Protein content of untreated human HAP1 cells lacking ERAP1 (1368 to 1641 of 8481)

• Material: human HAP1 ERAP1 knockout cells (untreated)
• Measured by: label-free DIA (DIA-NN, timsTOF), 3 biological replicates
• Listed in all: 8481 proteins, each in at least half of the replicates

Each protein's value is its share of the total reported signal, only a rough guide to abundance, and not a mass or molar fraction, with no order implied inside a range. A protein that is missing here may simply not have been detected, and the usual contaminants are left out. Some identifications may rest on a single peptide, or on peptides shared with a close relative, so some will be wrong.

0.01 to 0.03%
gene_name	accession	name
ABCD3	P28288	ATP-binding cassette sub-family D member 3
ADK	P55263	Adenosine kinase
AGPS	O00116	Alkyldihydroxyacetonephosphate synthase, peroxisomal
AKR1A1	P14550	Aldo-keto reductase family 1 member A1
AP1G1	O43747	AP-1 complex subunit gamma-1
AP2A2	O94973	AP-2 complex subunit alpha-2
AP3M1	Q9Y2T2	AP-3 complex subunit mu-1
APMAP	Q9HDC9	Adipocyte plasma membrane-associated protein
ARF5	P84085	ADP-ribosylation factor 5
ARL1	P40616	ADP-ribosylation factor-like protein 1
ARL8B	Q9NVJ2	ADP-ribosylation factor-like protein 8B
ARMC1	Q9NVT9	Armadillo repeat-containing protein 1
ASF1B	Q9NVP2	Histone chaperone ASF1B
ATAD3A	Q9NVI7	ATPase family AAA domain-containing protein 3A
ATP5ME	P56385	ATP synthase F(0) complex subunit e, mitochondrial
ATP6V1E1	P36543	V-type proton ATPase subunit E 1
AURKA	O14965	Aurora kinase A
AURKB	Q96GD4	Aurora kinase B
BAZ1B	Q9UIG0	Tyrosine-protein kinase BAZ1B
BRD4	O60885	Bromodomain-containing protein 4
BUD23	O43709	18S rRNA (guanine-N(7))-methyltransferase
BZW1	Q7L1Q6	eIF5-mimic protein 2
CALD1	Q05682	Caldesmon
CAPZA2	P47755	F-actin-capping protein subunit alpha-2
CAST	P20810	Calpastatin
CCDC6	Q16204	Coiled-coil domain-containing protein 6
CD2BP2	O95400	CD2 antigen cytoplasmic tail-binding protein 2
CD63	P08962	CD63 antigen
CDC123	O75794	Translation initiation factor eIF2 assembly protein
CENPF	P49454	Centromere protein F
CEP97	Q8IW35	Centrosomal protein of 97 kDa
CHMP5	Q9NZZ3	Charged multivesicular body protein 5
CHORDC1	Q9UHD1	Cysteine and histidine-rich domain-containing protein 1
CIAO1	O76071	Probable cytosolic iron-sulfur protein assembly protein CIAO1
CIAPIN1	Q6FI81	Anamorsin
CLTB	P09497	Clathrin light chain B
CNIH4	Q9P003	Protein cornichon homolog 4
CNOT2	Q9NZN8	CCR4-NOT transcription complex subunit 2
CNP	P09543	2',3'-cyclic-nucleotide 3'-phosphodiesterase
COPS2	P61201	COP9 signalosome complex subunit 2
COPS6	Q7L5N1	COP9 signalosome complex subunit 6
COQ5	Q5HYK3	2-methoxy-6-polyprenyl-1,4-benzoquinol methylase, mitochondrial
CORO1B	Q9BR76	Coronin-1B
CPT2	P23786	Carnitine O-palmitoyltransferase 2, mitochondrial
CSNK1A1	P48729	Casein kinase I isoform alpha
CSTB	P04080	Cystatin-B
CSTF3	Q12996	Cleavage stimulation factor subunit 3
CTNND1	O60716	Catenin delta-1
CUL1	Q13616	Cullin-1
CUSTOS	Q96C57	Protein CUSTOS
DBI	P07108	Acyl-CoA-binding protein
DCLK1	O15075	Serine/threonine-protein kinase DCLK1
DCTN2	Q13561	Dynactin subunit 2
DCUN1D5	Q9BTE7	DCN1-like protein 5
DDX19A	Q9NUU7	ATP-dependent RNA helicase DDX19A
DDX24	Q9GZR7	ATP-dependent RNA helicase DDX24
DDX49	Q9Y6V7	Probable ATP-dependent RNA helicase DDX49
DDX50	Q9BQ39	ATP-dependent RNA helicase DDX50
DDX54	Q8TDD1	ATP-dependent RNA helicase DDX54
DHX16	O60231	Pre-mRNA-splicing factor ATP-dependent RNA helicase DHX16
DICER1	Q9UPY3	Endoribonuclease Dicer
DIS3	Q9Y2L1	Exosome complex exonuclease RRP44
DLG1	Q12959	Disks large homolog 1
DNAAF5	Q86Y56	Dynein axonemal assembly factor 5
DNTTIP2	Q5QJE6	Deoxynucleotidyltransferase terminal-interacting protein 2
DOCK1	Q14185	Dedicator of cytokinesis protein 1
DPF2	Q92785	Zinc finger protein ubi-d4
DSP	P15924	Desmoplakin
DTYMK	P23919	Thymidylate kinase
EDC4	Q6P2E9	Enhancer of mRNA-decapping protein 4
EDF1	O60869	Endothelial differentiation-related factor 1
ELP3	Q9H9T3	Elongator complex protein 3
EMC1	Q8N766	ER membrane protein complex subunit 1
EMC2	Q15006	ER membrane protein complex subunit 2
EMC7	Q9NPA0	Endoplasmic reticulum membrane protein complex subunit 7
EPB41L2	O43491	Band 4.1-like protein 2
EPS8	Q12929	Epidermal growth factor receptor kinase substrate 8
EXOSC4	Q9NPD3	Exosome complex component RRP41
FAF1	Q9UNN5	FAS-associated factor 1
FAH	P16930	Fumarylacetoacetase
FAM162A	Q96A26	Protein FAM162A
FBXO22	Q8NEZ5	F-box only protein 22
FKBP11	Q9NYL4	Peptidyl-prolyl cis-trans isomerase FKBP11
FKBP9	O95302	Peptidyl-prolyl cis-trans isomerase FKBP9
FOXK1	P85037	Forkhead box protein K1
FTSJ3	Q8IY81	pre-rRNA 2'-O-ribose RNA methyltransferase FTSJ3
GALK1	P51570	Galactokinase
GATAD2A	Q86YP4	Transcriptional repressor p66-alpha
GATD3	P0DPI2	Glutamine amidotransferase-like class 1 domain-containing protein 3, mitochondrial
GGCT	O75223	Gamma-glutamylcyclotransferase
GLG1	Q92896	Golgi apparatus protein 1
GLRX5	Q86SX6	Glutaredoxin-related protein 5, mitochondrial
GORASP2	Q9H8Y8	Golgi reassembly-stacking protein 2
GPD1L	Q8N335	Glycerol-3-phosphate dehydrogenase 1-like protein
GPD2	P43304	Glycerol-3-phosphate dehydrogenase, mitochondrial
GPX4	P36969	Phospholipid hydroperoxide glutathione peroxidase GPX4
GRB2	P62993	Growth factor receptor-bound protein 2
GSPT2	Q8IYD1	Eukaryotic peptide chain release factor GTP-binding subunit ERF3B
GTPBP1	O00178	GTP-binding protein 1
HAX1	O00165	HCLS1-associated protein X-1
HEBP1	Q9NRV9	Heme-binding protein 1
HEXA	P06865	Beta-hexosaminidase subunit alpha
HLA-C	P10321	HLA class I histocompatibility antigen, C alpha chain
HSDL2	Q6YN16	Hydroxysteroid dehydrogenase-like protein 2
HSPBP1	Q9NZL4	Hsp70-binding protein 1
IGBP1	P78318	Immunoglobulin-binding protein 1
IMP3	Q9NV31	U3 small nucleolar ribonucleoprotein protein IMP3
INTS11	Q5TA45	Integrator complex subunit 11
ISOC1	Q96CN7	Isochorismatase domain-containing protein 1
IWS1	Q96ST2	Protein IWS1 homolog
JUP	P14923	Junction plakoglobin
KDM1A	O60341	Lysine-specific histone demethylase 1A
KIF1A	Q12756	Kinesin-like protein KIF1A
KIF2A	O00139	Kinesin-like protein KIF2A
KRT8	P05787	Keratin, type II cytoskeletal 8
LAMP1	P11279	Lysosome-associated membrane glycoprotein 1
LAS1L	Q9Y4W2	Ribosomal biogenesis protein LAS1L
LASP1	Q14847	LIM and SH3 domain protein 1
LETM1	O95202	Mitochondrial proton/calcium exchanger protein
LGALS3BP	Q08380	Galectin-3-binding protein
LSG1	Q9H089	Large subunit GTPase 1 homolog
LSM14A	Q8ND56	Protein LSM14 homolog A
MANF	P55145	Mesencephalic astrocyte-derived neurotrophic factor
MAP4K4	O95819	Mitogen-activated protein kinase kinase kinase kinase 4
MARK2	Q7KZI7	Serine/threonine-protein kinase MARK2
MED23	Q9ULK4	Mediator of RNA polymerase II transcription subunit 23
MEPCE	Q7L2J0	7SK snRNA methylphosphate capping enzyme
MRE11	P49959	Double-strand break repair protein MRE11
MRI1	Q9BV20	Methylthioribose-1-phosphate isomerase
MRPL39	Q9NYK5	Large ribosomal subunit protein mL39
MRPL45	Q9BRJ2	Large ribosomal subunit protein mL45
MRPS28	Q9Y2Q9	Small ribosomal subunit protein bS1m
MTX2	O75431	Metaxin-2
MYCBP	Q99417	c-Myc-binding protein
NAA50	Q9GZZ1	N-alpha-acetyltransferase 50
NADK2	Q4G0N4	NAD kinase 2, mitochondrial
NAMPT	P43490	Nicotinamide phosphoribosyltransferase
NCBP1	Q09161	Nuclear cap-binding protein subunit 1
NCLN	Q969V3	BOS complex subunit NCLN
NDRG3	Q9UGV2	Protein NDRG3
NDUFA10	O95299	NADH dehydrogenase [ubiquinone] 1 alpha subcomplex subunit 10, mitochondrial
NDUFA4	O00483	Cytochrome c oxidase subunit NDUFA4
NDUFB10	O96000	NADH dehydrogenase [ubiquinone] 1 beta subcomplex subunit 10
NDUFS7	O75251	NADH dehydrogenase [ubiquinone] iron-sulfur protein 7, mitochondrial
NDUFS8	O00217	NADH dehydrogenase [ubiquinone] iron-sulfur protein 8, mitochondrial
NFYC	Q13952	Nuclear transcription factor Y subunit gamma
NIF3L1	Q9GZT8	NIF3-like protein 1
NIFK	Q9BYG3	MKI67 FHA domain-interacting nucleolar phosphoprotein
NIP7	Q9Y221	60S ribosome subunit biogenesis protein NIP7 homolog
NIPSNAP1	Q9BPW8	Protein NipSnap homolog 1
NIPSNAP2	O75323	Protein NipSnap homolog 2
NLE1	Q9NVX2	Notchless protein homolog 1
NPC2	P61916	NPC intracellular cholesterol transporter 2
NPM3	O75607	Nucleoplasmin-3
NSA2	O95478	Ribosome biogenesis protein NSA2 homolog
NT5DC2	Q9H857	5'-nucleotidase domain-containing protein 2
NUP133	Q8WUM0	Nuclear pore complex protein Nup133
NUP160	Q12769	Nuclear pore complex protein Nup160
NUP37	Q8NFH4	Nucleoporin Nup37
NUP85	Q9BW27	Nuclear pore complex protein Nup85
NUSAP1	Q9BXS6	Nucleolar and spindle-associated protein 1
OGFOD1	Q8N543	Prolyl 3-hydroxylase OGFOD1
OGT	O15294	UDP-N-acetylglucosamine--peptide N-acetylglucosaminyltransferase 110 kDa subunit
OSBPL9	Q96SU4	Oxysterol-binding protein-related protein 9
PAPSS1	O43252	Bifunctional 3'-phosphoadenosine 5'-phosphosulfate synthase 1
PATZ1	Q9HBE1	POZ-, AT hook-, and zinc finger-containing protein 1
PCBD1	P61457	Pterin-4-alpha-carbinolamine dehydratase
PCMT1	P22061	Protein-L-isoaspartate(D-aspartate) O-methyltransferase
PDCD10	Q9BUL8	Programmed cell death protein 10
PDCD6	O75340	Programmed cell death protein 6
PDXK	O00764	Pyridoxal kinase
PHF6	Q8IWS0	PHD finger protein 6
PICALM	Q13492	Phosphatidylinositol-binding clathrin assembly protein
PITHD1	Q9GZP4	PITH domain-containing protein 1
PLPBP	O94903	Pyridoxal phosphate homeostasis protein
PNO1	Q9NRX1	RNA-binding protein PNO1
POFUT1	Q9H488	GDP-fucose protein O-fucosyltransferase 1
POLD2	P49005	DNA polymerase delta subunit 2
POLDIP3	Q9BY77	Polymerase delta-interacting protein 3
POLE3	Q9NRF9	DNA polymerase epsilon subunit 3
POLR2A	P24928	DNA-directed RNA polymerase II subunit RPB1
POLR2F	P61218	DNA-directed RNA polymerases I, II, and III subunit RPABC2
PPP2R5D	Q14738	Serine/threonine-protein phosphatase 2A 56 kDa regulatory subunit delta isoform
PQBP1	O60828	Polyglutamine-binding protein 1
PRCP	P42785	Lysosomal Pro-X carboxypeptidase
PREB	Q9HCU5	Guanine nucleotide-exchange factor SEC12
PRPF31	Q8WWY3	U4/U6 small nuclear ribonucleoprotein Prp31
PRPSAP2	O60256	Phosphoribosyl pyrophosphate synthase-associated protein 2
PRRC2C	Q9Y520	Protein PRRC2C
PSMG1	O95456	Proteasome assembly chaperone 1
PTBP3	O95758	Polypyrimidine tract-binding protein 3
PTRH2	Q9Y3E5	Peptidyl-tRNA hydrolase 2, mitochondrial
PWP2	Q15269	Periodic tryptophan protein 2 homolog
PYCR2	Q96C36	Pyrroline-5-carboxylate reductase 2
RAB14	P61106	Ras-related protein Rab-14
RAB1A	P62820	Ras-related protein Rab-1A
RAB3A	P20336	Ras-related protein Rab-3A
RAB3GAP2	Q9H2M9	Rab3 GTPase-activating protein non-catalytic subunit
RAD50	Q92878	DNA repair protein RAD50
RANBP2	P49792	E3 SUMO-protein ligase RanBP2
RANBP3	Q9H6Z4	Ran-binding protein 3
RBM10	P98175	RNA-binding protein 10
RBM25	P49756	RNA-binding protein 25
RCN1	Q15293	Reticulocalbin-1
RDX	P35241	Radixin
RHEB	Q15382	GTP-binding protein Rheb
RIC8A	Q9NPQ8	Chaperone Ric-8A
RIDA	P52758	2-iminobutanoate/2-iminopropanoate deaminase
RMDN3	Q96TC7	Regulator of microtubule dynamics protein 3
RPA2	P15927	Replication protein A 32 kDa subunit
RPP25L	Q8N5L8	Ribonuclease P protein subunit p25-like protein
RPS27L	Q71UM5	Ribosomal protein eS27-like
RRBP1	Q9P2E9	Ribosome-binding protein 1
RRM2	P31350	Ribonucleoside-diphosphate reductase subunit M2
RTRAF	Q9Y224	RNA transcription, translation and transport factor protein
SCAMP2	O15127	Secretory carrier-associated membrane protein 2
SEC13	P55735	Protein SEC13 homolog
SELENOF	O60613	Selenoprotein F
SEPHS1	P49903	Selenide, water dikinase 1
SIN3A	Q96ST3	Paired amphipathic helix protein Sin3a
SKIC8	Q9GZS3	Superkiller complex protein 8
SLC25A12	O75746	Electrogenic aspartate/glutamate antiporter SLC25A12, mitochondrial
SLC38A5	Q8WUX1	Sodium-coupled neutral amino acid transporter 5
SLC4A1AP	Q9BWU0	Kanadaptin
SLC7A5	Q01650	Large neutral amino acids transporter small subunit 1
SNW1	Q13573	SNW domain-containing protein 1
SOAT1	P35610	Sterol O-acyltransferase 1
SPART	Q8N0X7	Spartin
SPCS1	Q9Y6A9	Signal peptidase complex subunit 1
SRP68	Q9UHB9	Signal recognition particle subunit SRP68
SRPK1	Q96SB4	SRSF protein kinase 1
SRRM1	Q8IYB3	Serine/arginine repetitive matrix protein 1
SRSF10	O75494	Serine/arginine-rich splicing factor 10
SRSF5	Q13243	Serine/arginine-rich splicing factor 5
STAT1	P42224	Signal transducer and activator of transcription 1-alpha/beta
STUB1	Q9UNE7	E3 ubiquitin-protein ligase CHIP
SUGP2	Q8IX01	SURP and G-patch domain-containing protein 2
SUPT6H	Q7KZ85	Transcription elongation factor SPT6
TCOF1	Q13428	Treacle protein
THUMPD1	Q9NXG2	THUMP domain-containing protein 1
TIMM17B	O60830	Mitochondrial import inner membrane translocase subunit Tim17-B
TIMM23	O14925	Mitochondrial import inner membrane translocase subunit Tim23
TIMM44	O43615	Mitochondrial import inner membrane translocase subunit TIM44
TIMM8B	Q9Y5J9	Mitochondrial import inner membrane translocase subunit Tim8 B
TKFC	Q3LXA3	Triokinase/FMN cyclase
TOMM70	O94826	Mitochondrial import receptor subunit TOM70
TOR1AIP1	Q5JTV8	Torsin-1A-interacting protein 1
TP53	P04637	Cellular tumor antigen p53
TP53BP1	Q12888	TP53-binding protein 1
TRIM25	Q14258	E3 ubiquitin/ISG15 ligase TRIM25
TRIP12	Q14669	E3 ubiquitin-protein ligase TRIP12
TRMT10C	Q7L0Y3	tRNA methyltransferase 10 homolog C
TUBG1	P23258	Tubulin gamma-1 chain
UBE2A	P49459	Ubiquitin-conjugating enzyme E2 A
UBE2T	Q9NPD8	Ubiquitin-conjugating enzyme E2 T
UBFD1	O14562	Ubiquitin domain-containing protein UBFD1
UBL7	Q96S82	Ubiquitin-like protein 7
UBXN7	O94888	UBX domain-containing protein 7
UGGT1	Q9NYU2	UDP-glucose:glycoprotein glucosyltransferase 1
UQCRFS1	P47985	Cytochrome b-c1 complex subunit Rieske, mitochondrial
UQCRH	P07919	Cytochrome b-c1 complex subunit 6, mitochondrial
URM1	Q9BTM9	Ubiquitin-related modifier 1
USP39	Q53GS9	Ubiquitin carboxyl-terminal hydrolase 39
UTP18	Q9Y5J1	U3 small nucleolar RNA-associated protein 18 homolog
WBP11	Q9Y2W2	WW domain-binding protein 11
WDR36	Q8NI36	WD repeat-containing protein 36
WDR75	Q8IWA0	WD repeat-containing protein 75
WDR82	Q6UXN9	WD repeat-containing protein 82
XPO5	Q9HAV4	Exportin-5
XPOT	O43592	Exportin-T
ZC3H15	Q8WU90	Zinc finger CCCH domain-containing protein 15
ZC3HAV1	Q7Z2W4	Zinc finger CCCH-type antiviral protein 1
ZFR	Q96KR1	Zinc finger RNA-binding protein
ZNF428	Q96B54	Zinc finger protein 428